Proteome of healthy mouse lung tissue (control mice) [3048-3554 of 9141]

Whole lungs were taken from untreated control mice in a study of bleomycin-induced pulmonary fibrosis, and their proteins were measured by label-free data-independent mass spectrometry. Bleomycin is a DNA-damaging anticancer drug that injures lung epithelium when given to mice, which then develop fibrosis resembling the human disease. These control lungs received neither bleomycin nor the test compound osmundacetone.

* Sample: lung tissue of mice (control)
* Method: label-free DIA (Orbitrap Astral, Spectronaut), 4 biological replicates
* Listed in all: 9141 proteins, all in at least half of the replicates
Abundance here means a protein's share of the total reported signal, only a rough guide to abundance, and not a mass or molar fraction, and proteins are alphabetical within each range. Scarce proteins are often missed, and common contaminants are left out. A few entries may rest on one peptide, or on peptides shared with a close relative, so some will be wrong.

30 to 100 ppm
gene,protein_name
Aak1,AP2-associated protein kinase 1
Aarsd1,Alanyl-tRNA editing protein Aarsd1
Abca8b,ABC-type organic anion transporter ABCA8B
Abcb10,"ATP-binding cassette sub-family B member 10, mitochondrial"
Abcb7,"Iron-sulfur clusters transporter ABCB7, mitochondrial"
Abcd1,ATP-binding cassette sub-family D member 1
Acbd3,Golgi resident protein GCP60
Acot11,Acyl-coenzyme A thioesterase 11
Acox3,Peroxisomal acyl-coenzyme A oxidase 3
Acy1,Aminoacylase-1
Adgrl2,Adhesion G protein-coupled receptor L2
Aga,N(4)-(beta-N-acetylglucosaminyl)-L-asparaginase
Ago2,Protein argonaute-2
Ahcyl1,S-adenosylhomocysteine hydrolase-like protein 1
Aida,"Axin interactor, dorsalization-associated protein"
Akr1c13,Aldo-keto reductase family 1 member C13
Akt1,RAC-alpha serine/threonine-protein kinase
Akt1s1,Proline-rich AKT1 substrate 1
Aldh16a1,Aldehyde dehydrogenase family 16 member A1
Aldh18a1,Delta-1-pyrroline-5-carboxylate synthase
Alg2,"Alpha-1,3/1,6-mannosyltransferase ALG2"
Alg5,Dolichyl-phosphate beta-glucosyltransferase
Ampd2,AMP deaminase 2
Amt,"Aminomethyltransferase, mitochondrial"
Anapc1,Anaphase-promoting complex subunit 1
Anapc13,Anaphase-promoting complex subunit 13
Ankrd17,Ankyrin repeat domain-containing protein 17
Antxr1,Anthrax toxin receptor 1
Anxa8,Annexin A8
Apaf1,Apoptotic protease-activating factor 1
Apob,Apolipoprotein B-100
Apod,Apolipoprotein D
Araf,Serine/threonine-protein kinase A-Raf
Arhgap29,Rho GTPase-activating protein 29
Arhgap35,Rho GTPase-activating protein 35
Arhgef17,Rho guanine nucleotide exchange factor 17
Arhgef5,Rho guanine nucleotide exchange factor 5
Arl15,ADP-ribosylation factor-like protein 15
Arl2,ADP-ribosylation factor-like protein 2
Arl5a,ADP-ribosylation factor-like protein 5A
Arsj,Arylsulfatase J
Art3,Ecto-ADP-ribosyltransferase 3
Asap1,"Arf-GAP with SH3 domain, ANK repeat and PH domain-containing protein 1"
Ash1l,Histone-lysine N-methyltransferase ASH1L
Atl2,Atlastin-2
Atp9b,Probable phospholipid-transporting ATPase IIB
Atxn2l,Ataxin-2-like protein
Aup1,Lipid droplet-regulating VLDL assembly factor AUP1
Baiap2l1,BAR/IMD domain-containing adapter protein 2-like 1
Baz1b,Tyrosine-protein kinase BAZ1B
Bclaf1,Bcl-2-associated transcription factor 1
Bdh1,"D-beta-hydroxybutyrate dehydrogenase, mitochondrial"
Bltp2,Bridge-like lipid transfer protein family member 2
Bmpr2,Bone morphogenetic protein receptor type-2
Bola1,BolA-like protein 1
Brd4,Bromodomain-containing protein 4
Btf3,Transcription factor BTF3
Cacna1s,Voltage-dependent L-type calcium channel subunit alpha-1S
Cap2,Adenylyl cyclase-associated protein 2
Cbl,E3 ubiquitin-protein ligase CBL
Ccar1,Cell division cycle and apoptosis regulator protein 1
Ccdc124,Coiled-coil domain-containing protein 124
Ccny,Cyclin-Y
Cd14,Monocyte differentiation antigen CD14
Cd63,CD63 antigen
Cdc42bpa,Serine/threonine-protein kinase MRCK alpha
Cdc42ep4,Cdc42 effector protein 4
Cdc73,Parafibromin
Cdh11,Cadherin-11
Cdk5,Cyclin-dependent kinase 5
Cdkn2aip,CDKN2A-interacting protein
Cep44,Centrosomal protein of 44 kDa
Cfap20,Cilia- and flagella-associated protein 20
Chchd2,Coiled-coil-helix-coiled-coil-helix domain-containing protein 2
Chmp2b,Charged multivesicular body protein 2b
Chtop,Chromatin target of PRMT1 protein
Clptm1,Putative lipid scramblase CLPTM1
Clybl,"Citramalyl-CoA lyase, mitochondrial"
Cnot7,CCR4-NOT transcription complex subunit 7
Cnot9,CCR4-NOT transcription complex subunit 9
Cnrip1,CB1 cannabinoid receptor-interacting protein 1
Colec12,Collectin-12
Commd3,COMM domain-containing protein 3
Commd5,COMM domain-containing protein 5
Commd6,COMM domain-containing protein 6
Commd7,COMM domain-containing protein 7
Coq9,"Ubiquinone biosynthesis protein COQ9, mitochondrial"
Cpb2,Carboxypeptidase B2
Cpn1,Carboxypeptidase N catalytic chain
Creld2,Protein disulfide isomerase Creld2
Csnk1d,Casein kinase I isoform delta
Csnk1g3,Casein kinase I isoform gamma-3
Csnk2a2,Casein kinase II subunit alpha'
Ctdsp1,Carboxy-terminal domain RNA polymerase II polypeptide A small phosphatase 1
Ctsa,Lysosomal protective protein
Cul2,Cullin-2
Cyb5r4,Cytochrome b5 reductase 4
Cyp39a1,24-hydroxycholesterol 7-alpha-hydroxylase
Cyp4v2,Cytochrome P450 4V2
D17h6s53e,Uncharacterized protein C6orf47 homolog
Dcaf7,DDB1- and CUL4-associated factor 7
Dcun1d1,DCN1-like protein 1
Dennd2b,DENN domain-containing protein 2B
Dennd4b,DENN domain-containing protein 4B
Dgkh,Diacylglycerol kinase eta
Dglucy,"D-glutamate cyclase, mitochondrial"
Dhcr24,Delta(24)-sterol reductase
Dhx36,ATP-dependent DNA/RNA helicase DHX36
Dip2a,Disco-interacting protein 2 homolog A
Dipk2a,Divergent protein kinase domain 2A
Dmxl1,DmX-like protein 1
Dpm3,Dolichol-phosphate mannosyltransferase subunit 3
Dpp9,Dipeptidyl peptidase 9
Dr1,Protein Dr1
Drg1,Developmentally-regulated GTP-binding protein 1
Dsg2,Desmoglein-2
Dtd1,D-aminoacyl-tRNA deacylase 1
Dtx3l,E3 ubiquitin-protein ligase DTX3L
Dym,Dymeclin
Ear2,Eosinophil cationic protein 2
Echdc1,Ethylmalonyl-CoA decarboxylase
Echdc2,"Enoyl-CoA hydratase domain-containing protein 2, mitochondrial"
Ednrb,Endothelin receptor type B
Eef1e1,Eukaryotic translation elongation factor 1 epsilon-1
Eefsec,Selenocysteine-specific elongation factor
Elmo3,Engulfment and cell motility protein 3
Eln,Elastin
Elp1,Elongator complex protein 1
Emc10,ER membrane protein complex subunit 10
Emc4,ER membrane protein complex subunit 4
Emc8,ER membrane protein complex subunit 8
Eml4,Echinoderm microtubule-associated protein-like 4
Enah,Protein enabled homolog
Epas1,Endothelial PAS domain-containing protein 1
Epb41l4b,Band 4.1-like protein 4B
Epdr1,Mammalian ependymin-related protein 1
Epha2,Ephrin type-A receptor 2
Eps8l1,Epidermal growth factor receptor kinase substrate 8-like protein 1
Eral1,"GTPase Era, mitochondrial"
Ergic3,Endoplasmic reticulum-Golgi intermediate compartment protein 3
Exosc3,Exosome complex component RRP40
Exosc4,Exosome complex component RRP41
F10,Coagulation factor X
Fadd,FAS-associated death domain protein
Faf1,FAS-associated factor 1
Fahd2a,"Oxaloacetate tautomerase Fahd2a, mitochondrial"
Fam114a1,Protein Noxp20
Fam219a,Protein FAM219A
Fbxo4,F-box only protein 4
Fbxw11,F-box/WD repeat-containing protein 11
Fcsk,L-fucose kinase
Fdxr,"NADPH:adrenodoxin oxidoreductase, mitochondrial"
Fen1,Flap endonuclease 1
Fgf2,Fibroblast growth factor 2
Fkbp10,Peptidyl-prolyl cis-trans isomerase FKBP10
Fkbp7,Peptidyl-prolyl cis-trans isomerase FKBP7
Fkbp8,Peptidyl-prolyl cis-trans isomerase FKBP8
Fmnl1,Formin-like protein 1
Fn3krp,Ketosamine-3-kinase
Fnbp1,Formin-binding protein 1
Fntb,Protein farnesyltransferase subunit beta
Frmd8,FERM domain-containing protein 8
Fundc2,FUN14 domain-containing protein 2
Fzd7,Frizzled-7
Galns,N-acetylgalactosamine-6-sulfatase
Gbp6,Guanylate-binding protein 6
Gfer,FAD-linked sulfhydryl oxidase ALR
Gfpt2,Glutamine--fructose-6-phosphate aminotransferase [isomerizing] 2
Ghitm,Growth hormone-inducible transmembrane protein
Gigyf2,GRB10-interacting GYF protein 2
Gimap8,GTPase IMAP family member 8
Gm2a,Ganglioside GM2 activator
Gmfg,Glia maturation factor gamma
Gmpr2,GMP reductase 2
Gnai1,Guanine nucleotide-binding protein G(i) subunit alpha-1
Gnb4,Guanine nucleotide-binding protein subunit beta-4
Gne,Bifunctional UDP-N-acetylglucosamine 2-epimerase/N-acetylmannosamine kinase
Gnpat,Dihydroxyacetone phosphate acyltransferase
Gnpda1,Glucosamine-6-phosphate deaminase 1
Golga7,Golgin subfamily A member 7
Golt1b,Vesicle transport protein GOT1B
Gp5,Platelet glycoprotein V
Grin3a,"Glutamate receptor ionotropic, NMDA 3A"
Gsk3a,Glycogen synthase kinase-3 alpha
Gspt2,Eukaryotic peptide chain release factor GTP-binding subunit ERF3B
Gtpbp1,GTP-binding protein 1
Gulp1,PTB domain-containing engulfment adapter protein 1
Gys1,"Glycogen [starch] synthase, muscle"
H2ac4,Histone H2A type 1-B
H2bc21,Histone H2B type 2-E
Hccs,Holocytochrome c-type synthase
Hdgfl3,Hepatoma-derived growth factor-related protein 3
Hdhd5,Haloacid dehalogenase-like hydrolase domain-containing 5
Hectd3,E3 ubiquitin-protein ligase HECTD3
Hells,Lymphocyte-specific helicase
Hexb,Beta-hexosaminidase subunit beta
Hip1r,Huntingtin-interacting protein 1-related protein
Hmbs,Porphobilinogen deaminase
Hmcn1,Hemicentin-1
Hnmt,Histamine N-methyltransferase
Hnrnpdl,Heterogeneous nuclear ribonucleoprotein D-like
Hsbp1,Heat shock factor-binding protein 1
Hsdl2,Hydroxysteroid dehydrogenase-like protein 2
Hspb6,Heat shock protein beta-6
Htra1,Serine protease HTRA1
Ier3ip1,Immediate early response 3-interacting protein 1
Ifitm2,Interferon-induced transmembrane protein 2
Ighv1-62-3,Ig heavy chain V region 1-62-3
Igsf10,Immunoglobulin superfamily member 10
Igtp,Immunity-related GTPase family M protein 3
Iigp1,Interferon-inducible GTPase 1
Il16,Pro-interleukin-16
Impact,Protein IMPACT
Inpp5d,"Phosphatidylinositol 3,4,5-trisphosphate 5-phosphatase 1"
Iqsec1,IQ motif and SEC7 domain-containing protein 1
Irf2bp2,Interferon regulatory factor 2-binding protein 2
Irf2bpl,Probable E3 ubiquitin-protein ligase IRF2BPL
Irf3,Interferon regulatory factor 3
Itga7,Integrin alpha-7
Itih3,Inter-alpha-trypsin inhibitor heavy chain H3
Itm2b,Integral membrane protein 2B
Itsn1,Intersectin-1
Jchain,Immunoglobulin J chain
Kbtbd11,Kelch repeat and BTB domain-containing protein 11
Kpna1,Importin subunit alpha-5
Kyat3,Kynurenine--oxoglutarate transaminase 3
Lclat1,Lysocardiolipin acyltransferase 1
Ldah,Lipid droplet-associated hydrolase
Ldlrap1,Low density lipoprotein receptor adapter protein 1
Lemd2,LEM domain-containing protein 2
Lgmn,Legumain
Limd1,LIM domain-containing protein 1
Litaf,Lipopolysaccharide-induced tumor necrosis factor-alpha factor homolog
Lonp2,"Lon protease homolog 2, peroxisomal"
Loxl1,Lysyl oxidase homolog 1
Lpgat1,Acyl-CoA:lysophosphatidylglycerol acyltransferase 1
Lpin2,Phosphatidate phosphatase LPIN2
Lrba,Lipopolysaccharide-responsive and beige-like anchor protein
Lrch4,Leucine-rich repeat and calponin homology domain-containing protein 4
Lrrc1,Leucine-rich repeat-containing protein 1
Lrrk2,Leucine-rich repeat serine/threonine-protein kinase 2
Lsm5,U6 snRNA-associated Sm-like protein LSm5
Magt1,Dolichyl-diphosphooligosaccharide--protein glycosyltransferase subunit MAGT1
Man2c1,Alpha-mannosidase 2C1
Manba,Beta-mannosidase
Map2k2,Dual specificity mitogen-activated protein kinase kinase 2
Map2k3,Dual specificity mitogen-activated protein kinase kinase 3
Mapkapk5,MAP kinase-activated protein kinase 5
Mapre2,Microtubule-associated protein RP/EB family member 2
Mark2,Serine/threonine-protein kinase MARK2
Mbl2,Mannose-binding protein C
Mcee,"Methylmalonyl-CoA epimerase, mitochondrial"
Mcm5,DNA replication licensing factor MCM5
Mecr,"Enoyl-[acyl-carrier-protein] reductase, mitochondrial"
Mfsd10,Major facilitator superfamily domain-containing protein 10
Mia2,Melanoma inhibitory activity protein 2
Mia3,Transport and Golgi organization protein 1 homolog
Mindy1,Ubiquitin carboxyl-terminal hydrolase MINDY-1
Mink1,Misshapen-like kinase 1
Mlycd,"Malonyl-CoA decarboxylase, mitochondrial"
Mmrn2,Multimerin-2
Mms19,MMS19 nucleotide excision repair protein homolog
Mpst,3-mercaptopyruvate sulfurtransferase
Ms4a4d,Membrane-spanning 4-domains subfamily A member 4D
Mtfr1l,Mitochondrial fission regulator 1-like
Mtmr12,Myotubularin-related protein 12
Mtnd4,NADH-ubiquinone oxidoreductase chain 4
Myl1,"Myosin light chain 1/3, skeletal muscle isoform"
Naalad2,N-acetylated-alpha-linked acidic dipeptidase 2
Ncf4,Neutrophil cytosol factor 4
Nde1,Nuclear distribution protein nudE homolog 1
Ndrg1,Protein NDRG1
Ndst1,Bifunctional heparan sulfate N-deacetylase/N-sulfotransferase 1
Nif3l1,NIF3-like protein 1
Nol3,Nucleolar protein 3
Npm3,Nucleoplasmin-3
Nradd,Death domain-containing membrane protein NRADD
Nsun2,RNA cytosine C(5)-methyltransferase NSUN2
Nt5c2,Cytosolic purine 5'-nucleotidase
Nt5c3a,Cytosolic 5'-nucleotidase 3A
Nucks1,Nuclear ubiquitous casein and cyclin-dependent kinase substrate 1
Nudcd1,NudC domain-containing protein 1
Nudt19,Acyl-coenzyme A diphosphatase NUDT19
Nudt5,ADP-sugar pyrophosphatase
Nudt7,Peroxisomal coenzyme A diphosphatase NUDT7
Numbl,Numb-like protein
Nup107,Nuclear pore complex protein Nup107
Nup133,Nuclear pore complex protein Nup133
Nup153,Nuclear pore complex protein Nup153
Nup210,Nuclear pore membrane glycoprotein 210
Nup214,Nuclear pore complex protein Nup214
Nxf1,Nuclear RNA export factor 1
Obsl1,Obscurin-like protein 1
Ociad1,OCIA domain-containing protein 1
Ogt,UDP-N-acetylglucosamine--peptide N-acetylglucosaminyltransferase 110 kDa subunit
Osbpl6,Oxysterol-binding protein-related protein 6
Otud7b,OTU domain-containing protein 7B
Oxr1,Oxidation resistance protein 1
P01638,Ig kappa chain V-V region L6
P01649,Ig kappa chain V-V regions
P01662,Ig kappa chain V-III region ABPC 22/PC 9245
P01796,Ig heavy chain V-III region A4
Paat,ATPase PAAT
Pacs2,Phosphofurin acidic cluster sorting protein 2
Pacsin3,Protein kinase C and casein kinase II substrate protein 3
Pak4,Serine/threonine-protein kinase PAK 4
Pard6b,Partitioning defective 6 homolog beta
Parp3,Protein mono-ADP-ribosyltransferase PARP3
Parp4,Protein mono-ADP-ribosyltransferase PARP4
Parp9,Protein mono-ADP-ribosyltransferase PARP9
Pawr,PRKC apoptosis WT1 regulator protein
Pbdc1,Protein PBDC1
Pcbd1,Pterin-4-alpha-carbinolamine dehydratase
Pcolce,Procollagen C-endopeptidase enhancer 1
Pde6d,"Retinal rod rhodopsin-sensitive cGMP 3',5'-cyclic phosphodiesterase subunit delta"
Pdgfra,Platelet-derived growth factor receptor alpha
Pdpr,"Pyruvate dehydrogenase phosphatase regulatory subunit, mitochondrial"
Pds5a,Sister chromatid cohesion protein PDS5 homolog A
Phactr1,Phosphatase and actin regulator 1
Phactr4,Phosphatase and actin regulator 4
Phf2,Lysine-specific demethylase PHF2
Pi4kb,Phosphatidylinositol 4-kinase beta
Pik3ca,"Phosphatidylinositol 4,5-bisphosphate 3-kinase catalytic subunit alpha isoform"
Pim2,Serine/threonine-protein kinase pim-2
Pkd2,Polycystin-2
Plaa,Phospholipase A-2-activating protein
Plaur,Urokinase plasminogen activator surface receptor
Plekha2,Pleckstrin homology domain-containing family A member 2
Pln,Phospholamban
Plod3,Multifunctional procollagen lysine hydroxylase and glycosyltransferase LH3
Plpp1,Phospholipid phosphatase 1
Plrg1,Pleiotropic regulator 1
Plscr3,Phospholipid scramblase 3
Plscr4,Phospholipid scramblase 4
Pmpca,Mitochondrial-processing peptidase subunit alpha
Poglut1,Protein O-glucosyltransferase 1
Poldip2,Polymerase delta-interacting protein 2
Polr2g,DNA-directed RNA polymerase II subunit RPB7
Ppcs,Phosphopantothenate--cysteine ligase
Ppig,Peptidyl-prolyl cis-trans isomerase G
Ppil1,Peptidyl-prolyl cis-trans isomerase-like 1
Ppox,Protoporphyrinogen oxidase
Ppp4r1,Serine/threonine-protein phosphatase 4 regulatory subunit 1
Pqbp1,Polyglutamine-binding protein 1
Prkab1,5'-AMP-activated protein kinase subunit beta-1
Prkcz,Protein kinase C zeta type
Prkd1,Serine/threonine-protein kinase D1
Prkd3,Serine/threonine-protein kinase D3
Prp4k,Serine/threonine-protein kinase PRP4 homolog
Prune1,Exopolyphosphatase PRUNE1
Psat1,Phosphoserine aminotransferase
Psmf1,Proteasome inhibitor PI31 subunit
Ptpn23,Tyrosine-protein phosphatase non-receptor type 23
Ptpra,Receptor-type tyrosine-protein phosphatase alpha
Ptprj,Receptor-type tyrosine-protein phosphatase eta
Pxmp4,Peroxisomal membrane protein 4
Q3TQI7,Splicing factor C9orf78 homolog
Q9CYI0,Protein Njmu-R1
Rab11fip1,Rab11 family-interacting protein 1
Rab35,Ras-related protein Rab-35
Rab3gap1,Rab3 GTPase-activating protein catalytic subunit
Rab3gap2,Rab3 GTPase-activating protein non-catalytic subunit
Rab4b,Ras-related protein Rab-4B
Rabep2,Rab GTPase-binding effector protein 2
Rabgap1,Rab GTPase-activating protein 1
Rbm12,RNA-binding protein 12
Rcsd1,CapZ-interacting protein
Rdh11,Retinol dehydrogenase 11
Rdh14,Retinol dehydrogenase 14
Relch,RAB11-binding protein RELCH
Retreg2,Reticulophagy regulator 2
Rhof,Rho-related GTP-binding protein RhoF
Rilpl1,RILP-like protein 1
Rin3,Ras and Rab interactor 3
Rmdn3,Regulator of microtubule dynamics protein 3
Rnaset2a,Ribonuclease T2-A
Rps6ka4,Ribosomal protein S6 kinase alpha-4
Rsph4a,Radial spoke head protein 4 homolog A
Rsph9,Radial spoke head protein 9 homolog
Scaf1,"Splicing factor, arginine/serine-rich 19"
Scamp3,Secretory carrier-associated membrane protein 3
Scn3b,Sodium channel regulatory subunit beta-3
Sdcbp,Syntenin-1
Sec11c,Signal peptidase complex catalytic subunit SEC11C
Sec16a,Protein transport protein Sec16A
Sec63,Translocation protein SEC63 homolog
Setd7,Histone-lysine N-methyltransferase SETD7
Sh3bp1,SH3 domain-binding protein 1
Sh3glb2,Endophilin-B2
Sh3kbp1,SH3 domain-containing kinase-binding protein 1
Shoc2,Leucine-rich repeat protein SHOC-2
Shroom3,Protein Shroom3
Sipa1,Signal-induced proliferation-associated protein 1
Sirpa,Tyrosine-protein phosphatase non-receptor type substrate 1
Sirt2,NAD-dependent protein deacetylase sirtuin-2
Skic2,Superkiller complex protein 2
Slc1a3,Excitatory amino acid transporter 1
Slc1a4,Neutral amino acid transporter A
Slc25a22,Mitochondrial glutamate carrier 1
Slc25a35,Solute carrier family 25 member 35
Slc2a1,"Solute carrier family 2, facilitated glucose transporter member 1"
Slc2a3,"Solute carrier family 2, facilitated glucose transporter member 3"
Slc30a7,Zinc transporter 7
Slc33a1,Acetyl-coenzyme A transporter 1
Slc43a1,Large neutral amino acids transporter small subunit 3
Slc4a2,Anion exchange protein 2
Slc66a3,Solute carrier family 66 member 3
Slc9a1,Sodium/hydrogen exchanger 1
Smad1,Mothers against decapentaplegic homolog 1
Smap1,Stromal membrane-associated protein 1
Smarca4,SWI/SNF-related matrix-associated actin-dependent regulator of chromatin subfamily A member 4
Smarcb1,SWI/SNF-related matrix-associated actin-dependent regulator of chromatin subfamily B member 1
Smg8,Nonsense-mediated mRNA decay factor SMG8
Smpd2,Sphingomyelin phosphodiesterase 2
Snca,Alpha-synuclein
Snf8,Vacuolar-sorting protein SNF8
Son,Protein SON
Sp110,Sp110 nuclear body protein
Spart,Spartin
Specc1,Cytospin-B
Spock2,Testican-2
Sqstm1,Sequestosome-1
Srrm1,Serine/arginine repetitive matrix protein 1
Srrm2,Serine/arginine repetitive matrix protein 2
Srsf6,Serine/arginine-rich splicing factor 6
Ssh3,Protein phosphatase Slingshot homolog 3
Stard10,START domain-containing protein 10
Stard13,StAR-related lipid transfer protein 13
Stk10,Serine/threonine-protein kinase 10
Strada,STE20-related kinase adapter protein alpha
Stx5,Syntaxin-5
Stx6,Syntaxin-6
Sumo1,Small ubiquitin-related modifier 1
Supt6h,Transcription elongation factor SPT6
Synj1,Synaptojanin-1
Synj2bp,Synaptojanin-2-binding protein
Synpo2,Synaptopodin-2
Tanc1,Protein TANC1
Tbc1d15,TBC1 domain family member 15
Tbc1d8b,TBC1 domain family member 8B
Tbcc,Tubulin-specific chaperone C
Tbcel,Tubulin-specific chaperone cofactor E-like protein
Tcaf2,TRPM8 channel-associated factor 2
Tecpr1,Tectonin beta-propeller repeat-containing protein 1
Tes,Testin
Tgoln1,Trans-Golgi network integral membrane protein 1
Them6,Protein THEM6
Thoc1,THO complex subunit 1
Thumpd1,THUMP domain-containing protein 1
Tia1,Cytotoxic granule associated RNA binding protein TIA1
Timm17b,Mitochondrial import inner membrane translocase subunit Tim17-B
Timm9,Mitochondrial import inner membrane translocase subunit Tim9
Timp3,Metalloproteinase inhibitor 3
Tjp3,Tight junction protein ZO-3
Tma7,Translation machinery-associated protein 7
Tmem100,Transmembrane protein 100
Tmem214,Transmembrane protein 214
Tmem63a,Mechanosensitive cation channel TMEM63A
Tmem87a,Transmembrane protein 87A
Tom1l1,TOM1-like protein 1
Tomm40,Mitochondrial import receptor subunit TOM40 homolog
Tor1aip2,Torsin-1A-interacting protein 2
Tp53bp1,TP53-binding protein 1
Tpmt,Thiopurine S-methyltransferase
Tppp,Tubulin polymerization-promoting protein
Trappc13,Trafficking protein particle complex subunit 13
Trappc2,Trafficking protein particle complex subunit 2
Treml1,Trem-like transcript 1 protein
Trip6,Thyroid receptor-interacting protein 6
Tspan13,Tetraspanin-13
Tspan14,Tetraspanin-14
Ttc39b,Tetratricopeptide repeat protein 39B
Tubg1,Tubulin gamma-1 chain
Txnip,Thioredoxin-interacting protein
Uaca,Uveal autoantigen with coiled-coil domains and ankyrin repeats
Uba2,SUMO-activating enzyme subunit 2
Uba5,Ubiquitin-like modifier-activating enzyme 5
Uba6,Ubiquitin-like modifier-activating enzyme 6
Ube2q1,Ubiquitin-conjugating enzyme E2 Q1
Ube2r2,Ubiquitin-conjugating enzyme E2 R2
Ube4b,Ubiquitin conjugation factor E4 B
Ubxn6,UBX domain-containing protein 6
Uckl1,Uridine-cytidine kinase-like 1
Use1,Vesicle transport protein USE1
Usp24,Ubiquitin carboxyl-terminal hydrolase 24
Usp3,Ubiquitin carboxyl-terminal hydrolase 3
Usp46,Ubiquitin carboxyl-terminal hydrolase 46
Usp6nl,USP6 N-terminal-like protein
Vamp7,Vesicle-associated membrane protein 7
Vcpip1,Deubiquitinating protein VCPIP1
Vps11,Vacuolar protein sorting-associated protein 11 homolog
Vps13a,Intermembrane lipid transfer protein VPS13A
Vps33a,Vacuolar protein sorting-associated protein 33A
Vps4a,Vacuolar protein sorting-associated protein 4A
Washc3,WASH complex subunit 3
Washc4,WASH complex subunit 4
Wbp11,WW domain-binding protein 11
Wdr48,WD repeat-containing protein 48
Wipf1,WAS/WASL-interacting protein family member 1
Wwc2,Protein WWC2
Wwp1,NEDD4-like E3 ubiquitin-protein ligase WWP1
Xpnpep2,Xaa-Pro aminopeptidase 2
Xpot,Exportin-T
Xrcc5,X-ray repair cross-complementing protein 5
Xrn1,5'-3' exoribonuclease 1
Yy1,Transcriptional repressor protein YY1
Zw10,Centromere/kinetochore protein zw10 homolog